== SDH6 – Succinate dehydrogenase subunit 6, mitochondrial, Arabidopsis thaliana [Q941A6] ==

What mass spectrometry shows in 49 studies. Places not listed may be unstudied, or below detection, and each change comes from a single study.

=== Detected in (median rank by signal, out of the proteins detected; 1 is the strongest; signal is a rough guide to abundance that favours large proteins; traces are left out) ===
leaf trichomes [rank 180 of 940 (1 study)]
mature pollen [rank 610 of 3700 (1 study)]
seed [rank 780 of 4400 (2 studies, 580 to 980)]
root [rank 930 of 4800 (7 studies, 180 to 1600)]
rosette [rank 1000 of 4600 (2 studies, 960 to 1100)]
whole plant [rank 1400 of 4600 (5 studies, 770 to 1500)]
seedling [rank 1500 of 4200 (16 studies, middle half 1000 to 1900)]
leaf [rank 1300 of 3200 (6 studies, 810 to 2300)]
seedling (Arabidopsis thaliana with Actinacidiphila bryophytorum) [rank 1300 of 2400 (1 study)]
seedling (Arabidopsis thaliana with Actinacidiphila cocklensis) [rank 1400 of 2400 (1 study)]
shoot [rank 1900 of 4400 (5 studies, 1700 to 2600)]
dry seed [rank 1600 of 2800 (1 study)]
cell suspension culture [rank 2500 of 4800 (1 study)]
leaf epidermis (Arabidopsis thaliana with Fusarium graminearum) [rank 2200 of 3600 (1 study)]
leaf epidermis [rank 2300 of 3700 (1 study)]

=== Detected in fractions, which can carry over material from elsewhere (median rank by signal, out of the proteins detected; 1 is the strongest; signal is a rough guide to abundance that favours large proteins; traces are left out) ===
pollen, mitochondria [rank 69 of 880 (1 study)]
root, plasma membrane [rank 230 of 4800 (1 study)]
chloroplasts [rank 290 of 3700 (1 study)]
seed, polysomes [rank 350 of 5300 (1 study)]
shoot, thylakoids [rank 770 of 2600 (1 study)]

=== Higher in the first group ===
150 mM NaCl for 2 days vs untreated, in Col-0, in seedlings of Arabidopsis thaliana Col-0: 1.7x (n=3)
lon1-1 mutant vs wild type Col-0, in 8-day-old dark-grown seedlings of Arabidopsis thaliana: 1.7x (n=3)

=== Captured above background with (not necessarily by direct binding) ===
mRACE pull-down of MTF-labelled mitochondria vs wild-type negative control, root cultures, in mRACE affinity purifications from Arabidopsis thaliana root cultures: 2x (n=3)
SWP73B-YFP pull-down vs YFP-only control, in anti-GFP pull-downs from three-week-old Arabidopsis thaliana plants: quantified only in SWP73B bait (n=6)